== Urine proteome of adults with obesity before bariatric surgery (1 to 453 of 2268) ==

Urine was collected from adults with severe obesity who were about to undergo bariatric surgery. Patients with diabetes, chronic inflammatory disease or overt kidney disease were excluded. Proteins were digested and measured by label-free LC-MS/MS. Urine carries plasma proteins that pass the glomerular filter, proteins secreted or shed by the kidney tubules, and cells and secretions from the lower urinary and genital tracts.

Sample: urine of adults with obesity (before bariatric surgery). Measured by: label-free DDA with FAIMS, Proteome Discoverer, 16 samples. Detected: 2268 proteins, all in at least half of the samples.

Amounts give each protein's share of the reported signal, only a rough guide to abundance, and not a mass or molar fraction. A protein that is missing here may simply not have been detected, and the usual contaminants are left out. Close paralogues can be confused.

rank	gene name	abundance (%)	found in
1	ALB	23	16/16
2	UMOD	22	16/16
3	PTGDS	4.1	16/16
4	IGHG2	3.4	16/16
5	AMBP	2.9	16/16
6	IGLC2	1.5	16/16
7	IGHA1	1.4	16/16
8	KNG1	1.1	16/16
9	TF	1.1	16/16
10	AZGP1	1	16/16
11	APOD	0.98	16/16
12	IGKC	0.77	16/16
13	SERPINA1	0.75	16/16
14	ACTB	0.75	16/16
15	SERPINA5	0.74	16/16
16	CD59	0.72	16/16
17	IGHG1	0.7	16/16
18	HSPG2	0.69	16/16
19	ORM1	0.67	16/16
20	PIGR	0.66	16/16
21	EGF	0.57	16/16
22	ANXA1	0.56	16/16
23	DSP	0.56	16/16
24	AMY2A	0.54	16/16
25	SPP1	0.52	16/16
26	GSN	0.45	16/16
27	HP	0.43	16/16
28	S100A9	0.38	16/16
29	CP	0.35	16/16
30	SERPING1	0.35	16/16
31	S100A8	0.35	16/16
32	PPL	0.34	16/16
33	ITIH4	0.33	16/16
34	SERPINA3	0.33	16/16
35	CRNN	0.32	16/16
36	ANXA2	0.29	16/16
37	LGALS3BP	0.28	16/16
38	CUBN	0.27	16/16
39	RNASE1	0.27	16/16
40	H3C1	0.27	16/16
41	PGA3	0.26	16/16
42	YWHAZ	0.26	16/16
43	CLU	0.26	16/16
44	GAPDH	0.25	16/16
45	H2BC12L	0.25	16/16
46	GAA	0.25	16/16
47	LRP2	0.24	16/16
48	C3	0.24	16/16
49	AHSG	0.23	16/16
50	HSPB1	0.23	16/16
51	A1BG	0.22	16/16
52	EEF1A1	0.22	16/16
53	COL6A1	0.21	16/16
54	ENO1	0.21	16/16
55	AHNAK	0.2	16/16
56	IGKV3-20	0.2	16/16
57	MASP2	0.2	16/16
58	FGA	0.2	16/16
59	LMAN2	0.19	16/16
60	RPS27A	0.19	16/16
61	IGLL5	0.19	16/16
62	FABP5	0.18	16/16
63	IGFBP7	0.18	16/16
64	ANPEP	0.18	16/16
65	CDH1	0.18	16/16
66	EVPL	0.17	16/16
67	HPX	0.16	16/16
68	JUP	0.15	16/16
69	MYH9	0.15	16/16
70	IGHM	0.15	16/16
71	LTF	0.15	16/16
72	CD14	0.14	16/16
73	ORM2	0.14	16/16
74	PKM	0.14	16/16
75	SERPINB1	0.13	16/16
76	FN1	0.13	16/16
77	CTSD	0.11	16/16
78	EZR	0.11	16/16
79	F2	0.11	16/16
80	PROZ	0.11	16/16
81	CRABP2	0.11	16/16
82	IGLL1	0.11	16/16
83	PGK1	0.11	16/16
84	H4C1	0.11	16/16
85	HBB	0.11	16/16
86	QPCT	0.11	16/16
87	C4B	0.1	16/16
88	CD44	0.1	16/16
89	IGHV3-7	0.1	16/16
90	VTN	0.1	16/16
91	C1RL	0.097	16/16
92	SERPINA7	0.095	16/16
93	EEF2	0.094	16/16
94	DNASE1	0.093	16/16
95	HSPA8	0.091	16/16
96	H2AX	0.091	16/16
97	MGAM	0.089	16/16
98	A2ML1	0.087	16/16
99	CDH2	0.086	16/16
100	SFN	0.086	16/16
101	SECTM1	0.086	16/16
102	ACTN4	0.085	16/16
103	VASN	0.083	16/16
104	PKP1	0.082	16/16
105	CDH11	0.079	16/16
106	HSP90AB1	0.079	16/16
107	ELANE	0.077	16/16
108	RNASE2	0.075	16/16
109	RBP4	0.075	16/16
110	NAGLU	0.074	16/16
111	IGKV2-28	0.074	16/16
112	LRG1	0.073	16/16
113	LDHA	0.072	16/16
114	CD55	0.072	16/16
115	CADM4	0.071	16/16
116	P4HB	0.07	16/16
117	TUBA1A	0.069	16/16
118	MPO	0.069	16/16
119	S100A11	0.067	16/16
120	SIRPA	0.067	16/16
121	IGKV3D-11	0.066	16/16
122	COL15A1	0.065	16/16
123	GNS	0.065	16/16
124	SERPINC1	0.064	16/16
125	PIK3IP1	0.064	16/16
126	CTSG	0.063	16/16
127	PROCR	0.062	16/16
128	ROBO4	0.062	16/16
129	PPIA	0.062	16/16
130	DPP4	0.061	16/16
131	ALDOA	0.06	16/16
132	MME	0.059	16/16
133	AXL	0.058	16/16
134	LCN2	0.057	16/16
135	GGT1	0.057	16/16
136	TPI1	0.056	16/16
137	CTBS	0.056	16/16
138	ACTC1	0.054	16/16
139	LDHB	0.054	16/16
140	MXRA8	0.054	16/16
141	SH3BGRL3	0.054	16/16
142	CSTB	0.053	16/16
143	APOA1	0.053	16/16
144	AMY1A	0.052	16/16
145	MUC1	0.052	16/16
146	LYZ	0.05	16/16
147	BHMT	0.05	16/16
148	MAN1A1	0.049	16/16
149	PRDX2	0.049	16/16
150	PGLYRP1	0.049	16/16
151	LMNA	0.049	16/16
152	ACP2	0.049	16/16
153	IGKV4-1	0.048	16/16
154	DSC2	0.048	16/16
155	PVR	0.048	16/16
156	KRT19	0.047	16/16
157	PLEC	0.047	16/16
158	APOE	0.047	16/16
159	ZG16B	0.046	16/16
160	PLAU	0.046	16/16
161	LGALS7	0.046	16/16
162	PPIB	0.045	16/16
163	GC	0.045	16/16
164	ENPEP	0.044	16/16
165	QSOX1	0.044	16/16
166	FGG	0.044	16/16
167	ATRN	0.044	16/16
168	HSP90B1	0.043	16/16
169	ALDOB	0.043	16/16
170	PLG	0.043	16/16
171	PDCD6IP	0.043	16/16
172	NID1	0.043	16/16
173	ATP5F1A	0.042	16/16
174	ACP3	0.042	16/16
175	GUSB	0.042	16/16
176	ENSEMBL:ENSBTAP00000031900	0.042	16/16
177	CFB	0.041	16/16
178	SERPINA6	0.041	16/16
179	RPL4	0.041	16/16
180	PI16	0.04	16/16
181	NPC2	0.04	16/16
182	PFN1	0.04	16/16
183	SCEL	0.04	15/16
184	GOLM1	0.039	16/16
185	ASAH1	0.039	16/16
186	CEL	0.039	16/16
187	SOD3	0.039	16/16
188	CALR	0.039	16/16
189	TUBB4B	0.038	16/16
190	PEBP1	0.038	16/16
191	IVL	0.038	16/16
192	IGKV3D-20	0.038	16/16
193	EFEMP1	0.037	16/16
194	PGAM1	0.037	16/16
195	IGLV1-47	0.037	16/16
196	DEFB1	0.036	15/16
197	IGHV3-72	0.036	16/16
198	PGD	0.036	16/16
199	HSPA1B	0.036	16/16
200	KLK1	0.035	16/16
201	GPI	0.035	16/16
202	TNXB	0.035	16/16
203	HBA1	0.034	16/16
204	APOA4	0.034	16/16
205	NAPSA	0.034	16/16
206	GM2A	0.034	16/16
207	YIPF3	0.034	16/16
208	GLB1	0.033	16/16
209	H1-4	0.033	16/16
210	A2M	0.033	16/16
211	ANGPTL2	0.033	16/16
212	CHMP1B	0.033	16/16
213	PODXL	0.033	16/16
214	IGKV1D-39	0.033	16/16
215	SERPINB13	0.032	16/16
216	GPRC5C	0.032	16/16
217	IGHV3-74	0.032	16/16
218	TPM4	0.032	16/16
219	PDIA3	0.032	16/16
220	APOH	0.031	16/16
221	ANXA6	0.031	16/16
222	GDI2	0.031	16/16
223	DPEP1	0.031	16/16
224	TRIM29	0.03	16/16
225	TKT	0.03	16/16
226	CFL1	0.03	16/16
227	CST3	0.029	16/16
228	CNTFR	0.029	16/16
229	ATP5F1B	0.029	16/16
230	ITIH2	0.029	16/16
231	SVIL	0.029	16/16
232	CAP1	0.029	16/16
233	REG1A	0.028	16/16
234	NUTF2	0.028	16/16
235	SUSD2	0.028	16/16
236	PRDX1	0.028	16/16
237	HSPA5	0.028	16/16
238	GLUL	0.028	16/16
239	IQGAP1	0.028	16/16
240	CD248	0.028	16/16
241	CORO1A	0.028	16/16
242	ASS1	0.027	16/16
243	NPEPPS	0.027	16/16
244	CD9	0.027	16/16
245	NCCRP1	0.027	14/16
246	LAMP1	0.027	16/16
247	ERO1A	0.027	16/16
248	FGB	0.027	16/16
249	FOLR1	0.027	16/16
250	MSN	0.027	16/16
251	CRIP1	0.027	16/16
252	CTSC	0.026	16/16
253	CAPN1	0.026	16/16
254	FCGR3A	0.026	16/16
255	TTN	0.026	16/16
256	GBP6	0.026	16/16
257	BTN2A1	0.026	16/16
258	HSP90AA1	0.026	16/16
259	XPNPEP2	0.025	16/16
260	G3BP1	0.025	16/16
261	TALDO1	0.025	16/16
262	CADM1	0.025	16/16
263	IGHG4	0.025	16/16
264	PHGDH	0.025	16/16
265	VIM	0.025	16/16
266	S100A6	0.024	16/16
267	TPP1	0.024	16/16
268	HMCN1	0.024	16/16
269	IGLV3-21	0.024	16/16
270	CTSA	0.024	16/16
271	GPRC5B	0.024	16/16
272	VMO1	0.024	16/16
273	KRT8	0.024	16/16
274	CNDP2	0.024	16/16
275	PRCP	0.023	16/16
276	CDH13	0.023	16/16
277	CNTN1	0.023	16/16
278	GOLGB1	0.023	16/16
279	DEFA1	0.023	12/16
280	BTD	0.023	16/16
281	MYH14	0.023	16/16
282	B2M	0.023	16/16
283	CANX	0.022	16/16
284	LAIR1	0.022	16/16
285	LAMP2	0.022	16/16
286	LY6D	0.022	16/16
287	CLTC	0.022	16/16
288	CA2	0.022	16/16
289	CPN2	0.022	16/16
290	LMO7	0.022	16/16
291	RAB1B	0.022	16/16
292	FLNB	0.021	16/16
293	STOM	0.021	16/16
294	ANXA4	0.021	16/16
295	VCAM1	0.021	16/16
296	CFI	0.021	16/16
297	CTSB	0.021	16/16
298	MDH1	0.021	16/16
299	CPM	0.021	16/16
300	UBA1	0.021	16/16
301	NECTIN2	0.021	16/16
302	VCL	0.021	16/16
303	ICOSLG	0.021	16/16
304	PKP3	0.021	16/16
305	FASN	0.02	16/16
306	ANXA11	0.02	16/16
307	SLC25A5	0.02	16/16
308	CPVL	0.02	16/16
309	GSTA1	0.02	16/16
310	IGHV3-64D	0.02	16/16
311	OLFM4	0.02	16/16
312	NAMPT	0.02	16/16
313	AKAP13	0.02	16/16
314	CAPZB	0.02	16/16
315	GGH	0.02	16/16
316	IGLV7-46	0.02	16/16
317	CAPG	0.02	16/16
318	KRT18	0.02	16/16
319	COL1A1	0.02	16/16
320	SIRPB1	0.02	16/16
321	CETP	0.019	16/16
322	COTL1	0.019	16/16
323	ARHGDIB	0.019	16/16
324	CA1	0.019	16/16
325	LTA4H	0.019	16/16
326	S100A16	0.019	15/16
327	PTPRJ	0.019	16/16
328	SDC4	0.018	16/16
329	IGHV4-61	0.018	15/16
330	ANXA5	0.018	16/16
331	CD300LG	0.018	16/16
332	CTSH	0.018	16/16
333	PTPRS	0.018	16/16
334	ANXA8	0.018	16/16
335	MCAM	0.017	16/16
336	RAB10	0.017	16/16
337	WDR1	0.017	16/16
338	AZU1	0.017	15/16
339	ABHD14B	0.017	16/16
340	ZNF185	0.017	14/16
341	SULF2	0.017	16/16
342	ACTR3	0.017	16/16
343	SPARCL1	0.017	16/16
344	RAB11B	0.017	16/16
345	FCGBP	0.017	16/16
346	LCP1	0.017	16/16
347	RPL3	0.017	16/16
348	LYVE1	0.016	15/16
349	IGSF8	0.016	16/16
350	YWHAE	0.016	16/16
351	SIAE	0.016	16/16
352	CBR1	0.016	16/16
353	HK1	0.016	16/16
354	CPQ	0.016	16/16
355	CTSZ	0.016	16/16
356	ARSA	0.016	16/16
357	AOC1	0.016	16/16
358	GSTP1	0.016	16/16
359	EIF4A1	0.016	16/16
360	PGLYRP2	0.016	16/16
361	ANXA3	0.016	16/16
362	MUC5B	0.016	16/16
363	YWHAB	0.016	16/16
364	ACY1	0.016	16/16
365	DSG3	0.016	16/16
366	VPS4B	0.016	16/16
367	IGKV2D-29	0.015	16/16
368	SERPINB5	0.015	16/16
369	VDAC1	0.015	16/16
370	TTR	0.015	16/16
371	IL18BP	0.015	15/16
372	IDH1	0.015	16/16
373	OSCAR	0.015	16/16
374	CHMP2A	0.015	16/16
375	GPX3	0.015	16/16
376	AGRN	0.015	16/16
377	GPC3	0.014	16/16
378	NECTIN4	0.014	16/16
379	IGLV2-14	0.014	16/16
380	RHOA	0.014	16/16
381	SPINK5	0.014	16/16
382	IL6ST	0.014	16/16
383	COL1A2	0.014	16/16
384	IL1RN	0.014	15/16
385	NIBAN2	0.014	16/16
386	CTTN	0.014	16/16
387	HNRNPA2B1	0.014	16/16
388	AKR1B10	0.014	16/16
389	IGKV3D-15	0.014	16/16
390	AFM	0.014	16/16
391	FABP3	0.014	16/16
392	IDH2	0.014	16/16
393	RPS2	0.014	16/16
394	IGLV2-11	0.014	16/16
395	PRG2	0.014	16/16
396	SDCBP	0.014	16/16
397	GNAS	0.013	16/16
398	CEACAM5	0.013	16/16
399	IGHV1-18	0.013	16/16
400	PPP2R1A	0.013	16/16
401	SPTAN1	0.013	16/16
402	PCDH1	0.013	16/16
403	CSPG4	0.013	16/16
404	F11R	0.013	16/16
405	EPS8L2	0.013	16/16
406	RPL6	0.013	16/16
407	MMRN2	0.013	16/16
408	AHCY	0.013	16/16
409	PRNP	0.013	16/16
410	CILP2	0.013	16/16
411	VCP	0.013	16/16
412	TST	0.013	16/16
413	SERPINF2	0.012	16/16
414	CDHR2	0.012	16/16
415	C9	0.012	16/16
416	MACROH2A1	0.012	15/16
417	GGCT	0.012	15/16
418	MYL6	0.012	15/16
419	HEXA	0.012	16/16
420	SLC12A1	0.012	16/16
421	CAMP	0.012	15/16
422	RHCG	0.012	16/16
423	COL18A1	0.012	16/16
424	AGT	0.012	16/16
425	MMP9	0.012	16/16
426	JCHAIN	0.012	16/16
427	HEG1	0.012	16/16
428	DPP7	0.012	16/16
429	HEXB	0.011	16/16
430	GOT1	0.011	16/16
431	IGLV1-51	0.011	15/16
432	FBP1	0.011	16/16
433	IST1	0.011	16/16
434	BDH2	0.011	16/16
435	ATP1A1	0.011	16/16
436	GOT2	0.011	16/16
437	EPHB4	0.011	16/16
438	SERPINF1	0.011	16/16
439	H2BC11	0.011	16/16
440	NEGR1	0.011	16/16
441	GANAB	0.011	16/16
442	BROX	0.011	16/16
443	PTGR1	0.011	16/16
444	DPT	0.011	16/16
445	RAN	0.011	16/16
446	PRSS8	0.011	16/16
447	ATP6V0C	0.011	16/16
448	CHL1	0.011	16/16
449	CSF1	0.011	16/16
450	HSPD1	0.011	16/16
451	DBNL	0.011	16/16
452	ALDH9A1	0.011	16/16
453	TMPRSS11B	0.011	16/16

Albumin and uromodulin lead the list. Uromodulin is made by the thick ascending limb of the kidney tubule, and plasma-derived proteins such as immunoglobulins, AMBP and serotransferrin follow at much lower levels. The endocytic receptors megalin (LRP2) and cubilin are also present, along with squamous epithelial proteins such as cornulin, periplakin and desmoplakin that likely come from cells shed in the lower urinary or genital tract.